CHLRE_06g278135v5 (Ribosomal protein L21) in Chlamydomonas reinhardtii

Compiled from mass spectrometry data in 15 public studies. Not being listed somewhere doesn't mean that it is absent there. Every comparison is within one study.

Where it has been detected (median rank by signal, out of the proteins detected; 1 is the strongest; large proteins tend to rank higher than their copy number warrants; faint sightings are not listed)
- cultured cells [#250 of 2600 (13 studies, middle half 170 to 320)]

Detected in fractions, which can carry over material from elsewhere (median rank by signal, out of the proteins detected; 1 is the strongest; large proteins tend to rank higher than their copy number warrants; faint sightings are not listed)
- culture medium [#130 of 450 (1 study)]
- cultured cells, thylakoids [#290 of 2200 (1 study)]

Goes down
- very low CO2 (24 h) vs high CO2, in wild type — Chlamydomonas reinhardtii CC-4349 cells grown photoautotrophically — 1.7x (n=6)